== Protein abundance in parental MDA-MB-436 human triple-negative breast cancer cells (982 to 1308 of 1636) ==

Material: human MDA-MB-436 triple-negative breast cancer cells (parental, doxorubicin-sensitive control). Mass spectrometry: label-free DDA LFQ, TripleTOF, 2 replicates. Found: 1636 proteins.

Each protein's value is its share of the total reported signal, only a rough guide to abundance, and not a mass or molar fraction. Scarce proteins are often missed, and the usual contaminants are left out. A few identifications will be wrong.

rank	gene	protein_name	amount (ppm)	seen_in
982	P4HA1	Prolyl 4-hydroxylase subunit alpha-1	84	2/2
983	DR1	Protein Dr1	84	2/2
984	VAPB	Vesicle-associated membrane protein-associated protein B/C	84	2/2
985	BID	BH3-interacting domain death agonist	84	2/2
986	TFRC	Transferrin receptor protein 1	84	2/2
987	MFAP1	Microfibrillar-associated protein 1	84	2/2
988	GTF2F2	General transcription factor IIF subunit 2	83	2/2
989	PPP5C	Serine/threonine-protein phosphatase 5	83	2/2
990	PMM2	Phosphomannomutase 2	83	2/2
991	MAGEA10	Melanoma-associated antigen 10	82	2/2
992	SRSF4	Serine/arginine-rich splicing factor 4	82	2/2
993	RBM25	RNA-binding protein 25	82	2/2
994	UBE2M	NEDD8-conjugating enzyme Ubc12	81	2/2
995	TRMT10C	tRNA methyltransferase 10 homolog C	81	2/2
996	ICAM1	Intercellular adhesion molecule 1	80	1/2
997	SUCLG2	Succinate--CoA ligase [GDP-forming] subunit beta, mitochondrial	80	2/2
998	CLTA	Clathrin light chain A	80	2/2
999	BOLA2	BolA-like protein 2	80	1/2
1000	NNMT	Nicotinamide N-methyltransferase	77	2/2
1001	QARS1	Glutamine--tRNA ligase	77	2/2
1002	C9orf78	Splicing factor C9orf78	77	2/2
1003	RANGAP1	Ran GTPase-activating protein 1	77	2/2
1004	MYG1	MYG1 exonuclease	77	2/2
1005	SUGT1	Protein SGT1 homolog	77	1/2
1006	RPN1	Dolichyl-diphosphooligosaccharide--protein glycosyltransferase subunit 1	76	2/2
1007	MT1X/MT2A/MT1G/…	Metallothionein-1X	76	2/2
1008	NARS1	Asparagine--tRNA ligase, cytoplasmic	76	1/2
1009	PEF1	Peflin	75	2/2
1010	DNPH1	5-hydroxymethyl-dUMP N-hydrolase	75	1/2
1011	DRAP1	Dr1-associated corepressor	75	2/2
1012	MVP	Major vault protein	74	2/2
1013	IWS1	Protein IWS1 homolog	74	2/2
1014	NOP58	Nucleolar protein 58	73	2/2
1015	STK24/STK26	Serine/threonine-protein kinase 24	73	2/2
1016	CEP43	Centrosomal protein 43	72	2/2
1017	SDF4	45 kDa calcium-binding protein	72	2/2
1018	PPP1CB	Serine/threonine-protein phosphatase PP1-beta catalytic subunit	72	2/2
1019	SSR4	Translocon-associated protein subunit delta	72	2/2
1020	LMAN2	Vesicular integral-membrane protein VIP36	72	2/2
1021	LIMA1	LIM domain and actin-binding protein 1	71	2/2
1022	EPN1	Epsin-1	71	2/2
1023	CRTAP	Cartilage-associated protein	70	2/2
1024	MCM3	DNA replication licensing factor MCM3	70	2/2
1025	AARS1	Alanine--tRNA ligase, cytoplasmic	70	2/2
1026	PRPF19	Pre-mRNA-processing factor 19	70	1/2
1027	COLGALT1	Procollagen galactosyltransferase 1	70	2/2
1028	PTGR1	Prostaglandin reductase 1	70	2/2
1029	PSMD3	26S proteasome non-ATPase regulatory subunit 3	70	2/2
1030	SRXN1	Sulfiredoxin-1	69	2/2
1031	ADI1	Acireductone dioxygenase	69	2/2
1032	LSM6	U6 snRNA-associated Sm-like protein LSm6	69	2/2
1033	SUPT16H	FACT complex subunit SPT16	69	1/2
1034	MRPS26	Small ribosomal subunit protein mS26	69	2/2
1035	MCTS1	Malignant T-cell-amplified sequence 1	68	2/2
1036	DDRGK1	DDRGK domain-containing protein 1	68	2/2
1037	SNX2	Sorting nexin-2	68	2/2
1038	TSNAX	Translin-associated protein X	68	1/2
1039	BPNT1	3'(2'),5'-bisphosphate nucleotidase 1	67	2/2
1040	ZPR1	Zinc finger protein ZPR1	67	2/2
1041	SEPTIN7	Septin-7	67	2/2
1042	DENR	Density-regulated protein	67	1/2
1043	CYB5B	Cytochrome b5 type B	67	1/2
1044	YTHDF2/YTHDF3	YTH domain-containing family protein 2	67	2/2
1045	RSL1D1	Ribosomal L1 domain-containing protein 1	67	2/2
1046	CSNK2B	Casein kinase II subunit beta	67	1/2
1047	DDX18	ATP-dependent RNA helicase DDX18	67	2/2
1048	MRRF	Ribosome-recycling factor, mitochondrial	67	1/2
1049	NT5E	5'-nucleotidase	66	2/2
1050	HAT1	Histone acetyltransferase type B catalytic subunit	66	2/2
1051	DARS1	Aspartate--tRNA ligase, cytoplasmic	66	2/2
1052	SNRNP200	U5 small nuclear ribonucleoprotein 200 kDa helicase	66	2/2
1053	ATG3	Ubiquitin-like-conjugating enzyme ATG3	66	2/2
1054	CIRBP	Cold-inducible RNA-binding protein	66	2/2
1055	M6PR	Cation-dependent mannose-6-phosphate receptor	65	2/2
1056	HSD17B4	Peroxisomal multifunctional enzyme type 2	65	2/2
1057	ADRM1	Proteasomal ubiquitin receptor ADRM1	65	2/2
1058	MRTO4	mRNA turnover protein 4 homolog	65	2/2
1059	MGMT	Methylated-DNA--protein-cysteine methyltransferase	65	2/2
1060	PWP1	Periodic tryptophan protein 1 homolog	65	2/2
1061	MOB1A/MOB1B	MOB kinase activator 1A	64	2/2
1062	EEF1A2	Elongation factor 1-alpha 2	64	1/2
1063	NDUFA6	NADH dehydrogenase [ubiquinone] 1 alpha subcomplex subunit 6	64	2/2
1064	NDUFAF4	NADH dehydrogenase [ubiquinone] 1 alpha subcomplex assembly factor 4	63	2/2
1065	HMOX2	Heme oxygenase 2	63	1/2
1066	LIN7C	Protein lin-7 homolog C	63	2/2
1067	RRP15	RRP15-like protein	63	2/2
1068	CTSL	Procathepsin L	63	2/2
1069	NT5DC1	5'-nucleotidase domain-containing protein 1	63	2/2
1070	RRS1	Ribosome biogenesis regulatory protein homolog	63	2/2
1071	SMAP	Small acidic protein	62	2/2
1072	NDUFS4	NADH dehydrogenase [ubiquinone] iron-sulfur protein 4, mitochondrial	62	2/2
1073	UFC1	Ubiquitin-fold modifier-conjugating enzyme 1	62	2/2
1074	EIF3L	Eukaryotic translation initiation factor 3 subunit L	62	2/2
1075	SPIN1/SPIN3	Spindlin-1	62	2/2
1076	HDGFL2	Hepatoma-derived growth factor-related protein 2	61	2/2
1077	HS1BP3	HCLS1-binding protein 3	61	2/2
1078	VPS29	Vacuolar protein sorting-associated protein 29	60	1/2
1079	RBM14	RNA-binding protein 14	60	1/2
1080	NDRG1	Protein NDRG1	59	2/2
1081	CPNE1	Copine-1	59	2/2
1082	SNX9	Sorting nexin-9	59	2/2
1083	BCAT1	Branched-chain-amino-acid aminotransferase, cytosolic	59	2/2
1084	CPOX	Oxygen-dependent coproporphyrinogen-III oxidase, mitochondrial	58	2/2
1085	RBM39	RNA-binding protein 39	58	1/2
1086	SGTA	Small glutamine-rich tetratricopeptide repeat-containing protein alpha	57	1/2
1087	PICALM	Phosphatidylinositol-binding clathrin assembly protein	57	2/2
1088	SERPINE1	Plasminogen activator inhibitor 1	57	1/2
1089	GTF2E1	General transcription factor IIE subunit 1	57	2/2
1090	TRIP10	Cdc42-interacting protein 4	57	2/2
1091	PXN	Paxillin	57	2/2
1092	SF3B5	Splicing factor 3B subunit 5	57	2/2
1093	MPHOSPH10	U3 small nucleolar ribonucleoprotein protein MPP10	56	2/2
1094	TMED10	Transmembrane emp24 domain-containing protein 10	56	1/2
1095	UTP14A	U3 small nucleolar RNA-associated protein 14 homolog A	56	2/2
1096	DYNC1I2	Cytoplasmic dynein 1 intermediate chain 2	56	2/2
1097	GRB2	Growth factor receptor-bound protein 2	56	1/2
1098	NAGK	N-acetyl-D-glucosamine kinase	55	2/2
1099	COMT	Catechol O-methyltransferase	55	2/2
1100	OCIAD2	OCIA domain-containing protein 2	55	2/2
1101	RPA1	Replication protein A 70 kDa DNA-binding subunit	55	2/2
1102	MRPL40	Large ribosomal subunit protein mL40	55	2/2
1103	FBL	rRNA 2'-O-methyltransferase fibrillarin	55	1/2
1104	ADSS2	Adenylosuccinate synthetase isozyme 2	54	1/2
1105	SNRPC	U1 small nuclear ribonucleoprotein C	54	1/2
1106	NEXN	Nexilin	54	2/2
1107	NHERF1	Na(+)/H(+) exchange regulatory cofactor NHE-RF1	54	2/2
1108	RAB3B	Ras-related protein Rab-3B	54	2/2
1109	CBR3	Carbonyl reductase [NADPH] 3	54	1/2
1110	RPL36A/RPL36AL	Large ribosomal subunit protein eL42	54	2/2
1111	KPNA4	Importin subunit alpha-3	54	1/2
1112	CZIB	CXXC motif containing zinc binding protein	53	1/2
1113	LEO1	RNA polymerase-associated protein LEO1	53	2/2
1114	CSTF2/CSTF2T	Cleavage stimulation factor subunit 2	53	2/2
1115	FXR2	RNA-binding protein FXR2	53	2/2
1116	CORO1C	Coronin-1C	53	2/2
1117	OXSR1	Serine/threonine-protein kinase OSR1	53	1/2
1118	ACOT9	Acyl-coenzyme A thioesterase 9, mitochondrial	53	2/2
1119	TMA7	Translation machinery-associated protein 7	53	1/2
1120	NAPRT	Nicotinate phosphoribosyltransferase	52	2/2
1121	UROD	Uroporphyrinogen decarboxylase	52	1/2
1122	NUP62	Nuclear pore glycoprotein p62	52	2/2
1123	DNM2	Dynamin-2	52	2/2
1124	RAB10	Ras-related protein Rab-10	52	2/2
1125	FSTL1	Follistatin-related protein 1	52	2/2
1126	XPNPEP1	Xaa-Pro aminopeptidase 1	51	2/2
1127	LRRFIP2	Leucine-rich repeat flightless-interacting protein 2	51	2/2
1128	SUCLG1	Succinate--CoA ligase [ADP/GDP-forming] subunit alpha, mitochondrial	51	1/2
1129	ABCF2	ATP-binding cassette sub-family F member 2	51	2/2
1130	PAFAH1B3	Platelet-activating factor acetylhydrolase IB subunit alpha1	51	1/2
1131	ATP5MG	ATP synthase F(0) complex subunit g, mitochondrial	50	2/2
1132	AKR1C2	Aldo-keto reductase family 1 member C2	50	1/2
1133	SRRM2	Serine/arginine repetitive matrix protein 2	50	1/2
1134	SRRM1	Serine/arginine repetitive matrix protein 1	50	1/2
1135	PDLIM4	PDZ and LIM domain protein 4	50	2/2
1136	PYGL/PYGM	Glycogen phosphorylase, liver form	50	2/2
1137	OAT	Ornithine aminotransferase, mitochondrial	50	2/2
1138	SPC25	Kinetochore protein Spc25	50	2/2
1139	PNPT1	Polyribonucleotide nucleotidyltransferase 1, mitochondrial	49	1/2
1140	MANF	Mesencephalic astrocyte-derived neurotrophic factor	49	1/2
1141	MT-CO2	Cytochrome c oxidase subunit 2	49	1/2
1142	ALDH9A1	4-trimethylaminobutyraldehyde dehydrogenase	49	2/2
1143	MAP1LC3B/MAP1LC3B2/MAP1LC3A	Microtubule-associated protein 1 light chain 3 beta	49	2/2
1144	PACSIN2	Protein kinase C and casein kinase substrate in neurons protein 2	49	2/2
1145	GCSH	Glycine cleavage system H protein, mitochondrial	49	1/2
1146	SERPINB6	Serpin B6	49	2/2
1147	UBL5	Ubiquitin-like protein 5	49	2/2
1148	TBCB	Tubulin-folding cofactor B	49	2/2
1149	NDUFA4	Cytochrome c oxidase subunit NDUFA4	48	2/2
1150	PLOD3	Multifunctional procollagen lysine hydroxylase and glycosyltransferase LH3	48	2/2
1151	IDH3B	Isocitrate dehydrogenase [NAD] subunit beta, mitochondrial	48	2/2
1152	GIPC1	PDZ domain-containing protein GIPC1	48	2/2
1153	POLR2C	DNA-directed RNA polymerase II subunit RPB3	48	2/2
1154	EIF4G2	Eukaryotic translation initiation factor 4 gamma 2	48	2/2
1155	GGH	Gamma-glutamyl hydrolase	48	2/2
1156	POLR2H	DNA-directed RNA polymerases I, II, and III subunit RPABC3	47	1/2
1157	GSR	Glutathione reductase, mitochondrial	47	1/2
1158	FAM114A1	Protein NOXP20	47	1/2
1159	SEC31A	Protein transport protein Sec31A	47	2/2
1160	GOLM1	Golgi membrane protein 1	47	1/2
1161	PFAS	Phosphoribosylformylglycinamidine synthase	47	2/2
1162	ALDH1B1	Aldehyde dehydrogenase X, mitochondrial	47	2/2
1163	ESD	S-formylglutathione hydrolase	46	1/2
1164	BUB3	Mitotic checkpoint protein BUB3	46	2/2
1165	PSMD14	26S proteasome non-ATPase regulatory subunit 14	46	1/2
1166	TOMM6	Mitochondrial import receptor subunit TOM6 homolog	46	1/2
1167	ATP6AP2	Renin receptor	46	1/2
1168	TUBG1/TUBG2	Tubulin gamma-1 chain	46	1/2
1169	ATF1/CREB1	Cyclic AMP-dependent transcription factor ATF-1	45	2/2
1170	CMSS1	Protein CMSS1	45	1/2
1171	MRPS22	Small ribosomal subunit protein mS22	45	1/2
1172	DRG1	Developmentally-regulated GTP-binding protein 1	45	2/2
1173	ZNF787	Zinc finger protein 787	45	1/2
1174	PSMF1	Proteasome inhibitor PI31 subunit	45	1/2
1175	SPC24	Kinetochore protein Spc24	45	2/2
1176	DCTN3	Dynactin subunit 3	45	1/2
1177	VAPA	Vesicle-associated membrane protein-associated protein A	45	1/2
1178	GFPT1	Glutamine--fructose-6-phosphate aminotransferase [isomerizing] 1	45	1/2
1179	UBQLN2	Ubiquilin-2	44	1/2
1180	ERO1A	ERO1-like protein alpha	44	2/2
1181	CHCHD4	Mitochondrial intermembrane space import and assembly protein 40	44	2/2
1182	PRKDC	DNA-dependent protein kinase catalytic subunit	44	2/2
1183	LZIC	Protein LZIC	44	2/2
1184	DDAH2	Putative hydrolase DDAH2	44	1/2
1185	COPS4	COP9 signalosome complex subunit 4	44	1/2
1186	RECQL	ATP-dependent DNA helicase Q1	44	2/2
1187	HNRNPUL1	Heterogeneous nuclear ribonucleoprotein U-like protein 1	43	1/2
1188	JPT1	Jupiter microtubule associated homolog 1	43	2/2
1189	HMGN1	Non-histone chromosomal protein HMG-14	43	1/2
1190	TMED9	Transmembrane emp24 domain-containing protein 9	43	1/2
1191	DNAJC17	DnaJ homolog subfamily C member 17	43	2/2
1192	SQOR	Sulfide:quinone oxidoreductase, mitochondrial	42	1/2
1193	VRK1	Serine/threonine-protein kinase VRK1	42	1/2
1194	NANS	N-acetylneuraminate-9-phosphate synthase	42	1/2
1195	AGFG1	Arf-GAP domain and FG repeat-containing protein 1	42	2/2
1196	PITPNA	Phosphatidylinositol transfer protein alpha isoform	42	1/2
1197	PSMD6	26S proteasome non-ATPase regulatory subunit 6	42	1/2
1198	SAE1	SUMO-activating enzyme subunit 1	42	1/2
1199	LSM7	U6 snRNA-associated Sm-like protein LSm7	42	2/2
1200	AKT1S1	Proline-rich AKT1 substrate 1	42	2/2
1201	RPL21	Large ribosomal subunit protein eL21	42	1/2
1202	IGBP1	Immunoglobulin-binding protein 1	42	1/2
1203	BCAS2	Pre-mRNA-splicing factor SPF27	41	1/2
1204	KLC1	Kinesin light chain 1	41	2/2
1205	BZW2	eIF5-mimic protein 1	41	2/2
1206	ABHD10	Palmitoyl-protein thioesterase ABHD10, mitochondrial	41	1/2
1207	TRNT1	CCA tRNA nucleotidyltransferase 1, mitochondrial	41	1/2
1208	STX7	Syntaxin-7	40	1/2
1209	TGM2	Protein-glutamine gamma-glutamyltransferase 2	40	2/2
1210	HP1BP3	Heterochromatin protein 1-binding protein 3	40	2/2
1211	NTPCR	Cancer-related nucleoside-triphosphatase	40	1/2
1212	NOP56	Nucleolar protein 56	40	1/2
1213	SNW1	SNW domain-containing protein 1	39	1/2
1214	METAP1	Methionine aminopeptidase 1	39	1/2
1215	G6PD	Glucose-6-phosphate 1-dehydrogenase	39	1/2
1216	CYB5A	Cytochrome b5	39	1/2
1217	MTHFD2	Bifunctional methylenetetrahydrofolate dehydrogenase/cyclohydrolase, mitochondrial	39	1/2
1218	DUSP3	Dual specificity protein phosphatase 3	38	1/2
1219	TRIR	Telomerase RNA component interacting RNase	38	1/2
1220	HMGN2	Non-histone chromosomal protein HMG-17	38	1/2
1221	FLNC	Filamin-C	38	1/2
1222	VPS26A	Vacuolar protein sorting-associated protein 26A	38	1/2
1223	RBM10	RNA-binding protein 10	38	2/2
1224	FNTA	Protein farnesyltransferase/geranylgeranyltransferase type-1 subunit alpha	38	1/2
1225	VASP	Vasodilator-stimulated phosphoprotein	38	1/2
1226	NDUFV2	NADH dehydrogenase [ubiquinone] flavoprotein 2, mitochondrial	38	1/2
1227	EPB41L2	Band 4.1-like protein 2	38	1/2
1228	AATF	Protein AATF	38	1/2
1229	NTMT1	N-terminal Xaa-Pro-Lys N-methyltransferase 1	37	1/2
1230	PRPF31	U4/U6 small nuclear ribonucleoprotein Prp31	37	1/2
1231	APEH	Acylamino-acid-releasing enzyme	37	1/2
1232	ASAH1	Acid ceramidase	37	1/2
1233	PPIE	Peptidyl-prolyl cis-trans isomerase E	37	1/2
1234	ALDH18A1	Delta-1-pyrroline-5-carboxylate synthase	37	1/2
1235	POLR2D	DNA-directed RNA polymerase II subunit RPB4	37	1/2
1236	CSDE1	Cold shock domain-containing protein E1	37	1/2
1237	SDHA	Succinate dehydrogenase [ubiquinone] flavoprotein subunit, mitochondrial	36	2/2
1238	EIF2B1	Translation initiation factor eIF2B subunit alpha	36	1/2
1239	ATP5MF	ATP synthase F(0) complex subunit f, mitochondrial	36	2/2
1240	ADSL	Adenylosuccinate lyase	36	2/2
1241	PAXX	Protein PAXX	36	1/2
1242	BSDC1	BSD domain-containing protein 1	36	2/2
1243	RILPL1	RILP-like protein 1	36	1/2
1244	APOE	Apolipoprotein E	35	2/2
1245	DNAJB6	DnaJ homolog subfamily B member 6	35	2/2
1246	UBE2D3/UBE2D2	Ubiquitin-conjugating enzyme E2 D3	35	1/2
1247	MRPS6	Small ribosomal subunit protein bS6m	35	1/2
1248	CDK2AP1/CDK2AP2	Cyclin-dependent kinase 2-associated protein 1	34	1/2
1249	OXCT1	Succinyl-CoA:3-ketoacid coenzyme A transferase 1, mitochondrial	34	1/2
1250	TMED4	Transmembrane emp24 domain-containing protein 4	34	1/2
1251	PAX3/PAX7	Paired box protein Pax-3	34	1/2
1252	BAG6	Large proline-rich protein BAG6	34	1/2
1253	SAR1B	Small COPII coat GTPase SAR1B	33	1/2
1254	RWDD1	RWD domain-containing protein 1	33	1/2
1255	IK	Protein Red	33	1/2
1256	NHP2	H/ACA ribonucleoprotein complex subunit 2	33	1/2
1257	SORD	Sorbitol dehydrogenase	33	1/2
1258	NSUN2	RNA cytosine C(5)-methyltransferase NSUN2	33	1/2
1259	DBNL	Drebrin-like protein	33	1/2
1260	MRPL19	Large ribosomal subunit protein bL19m	33	2/2
1261	UQCC2	Ubiquinol-cytochrome c reductase complex assembly factor 2	32	1/2
1262	RDX	Radixin	32	1/2
1263	ZRANB3	DNA annealing helicase and endonuclease ZRANB3	32	1/2
1264	GMFB	Glia maturation factor beta	32	2/2
1265	TIAL1	Nucleolysin TIAR	32	1/2
1266	ENOPH1	Enolase-phosphatase E1	32	1/2
1267	ARL3	ADP-ribosylation factor-like protein 3	32	1/2
1268	PIN1	Peptidyl-prolyl cis-trans isomerase NIMA-interacting 1	32	1/2
1269	SMU1	WD40 repeat-containing protein SMU1	31	1/2
1270	DECR1	2,4-dienoyl-CoA reductase [(3E)-enoyl-CoA-producing], mitochondrial	31	1/2
1271	CPT2	Carnitine O-palmitoyltransferase 2, mitochondrial	31	2/2
1272	RPRD1A	Regulation of nuclear pre-mRNA domain-containing protein 1A	31	1/2
1273	SRM	Spermidine synthase	31	1/2
1274	UBA2	SUMO-activating enzyme subunit 2	31	1/2
1275	SBDS	Ribosome maturation protein SBDS	31	1/2
1276	PUM3	Pumilio homolog 3	30	2/2
1277	AKR1C1	Aldo-keto reductase family 1 member C1	30	1/2
1278	ATP1A1	Sodium/potassium-transporting ATPase subunit alpha-1	30	1/2
1279	CHCHD2/CHCHD2P9	Coiled-coil-helix-coiled-coil-helix domain-containing protein 2	30	1/2
1280	AAMP	Angio-associated migratory cell protein	30	2/2
1281	TPP1	Tripeptidyl-peptidase 1	30	1/2
1282	UAP1L1	UDP-N-acetylhexosamine pyrophosphorylase-like protein 1	30	2/2
1283	HOOK3	Protein Hook homolog 3	30	1/2
1284	ATP5PF	ATP synthase peripheral stalk subunit F6, mitochondrial	30	1/2
1285	SLC25A3	Solute carrier family 25 member 3	30	1/2
1286	CAB39	Calcium-binding protein 39	29	1/2
1287	PMPCB	Mitochondrial-processing peptidase subunit beta	29	1/2
1288	TIA1	Cytotoxic granule associated RNA binding protein TIA1	29	1/2
1289	CD276	CD276 antigen	29	1/2
1290	NPTN	Neuroplastin	29	1/2
1291	ETHE1	Persulfide dioxygenase ETHE1, mitochondrial	29	1/2
1292	PRKAR2A	cAMP-dependent protein kinase type II-alpha regulatory subunit	29	1/2
1293	COMMD1	COMM domain-containing protein 1	29	1/2
1294	SF3B1	Splicing factor 3B subunit 1	29	1/2
1295	SPINDOC	Spindlin interactor and repressor of chromatin-binding protein	29	1/2
1296	GRSF1	G-rich sequence factor 1	29	1/2
1297	BCL10	B-cell lymphoma/leukemia 10	29	1/2
1298	P3H1	Prolyl 3-hydroxylase 1	29	1/2
1299	CTSC	Dipeptidyl peptidase 1	29	1/2
1300	TWF1	Twinfilin-1	29	1/2
1301	ASF1A	Histone chaperone ASF1A	28	1/2
1302	RBM17	Splicing factor 45	28	1/2
1303	RBM12	RNA-binding protein 12	28	1/2
1304	PSPC1	Paraspeckle component 1	28	1/2
1305	EEF1E1	Eukaryotic translation elongation factor 1 epsilon-1	28	1/2
1306	MYDGF	Myeloid-derived growth factor	28	1/2
1307	HDAC1	Histone deacetylase 1	28	1/2
1308	COA3	Cytochrome c oxidase assembly factor 3 homolog, mitochondrial	28	1/2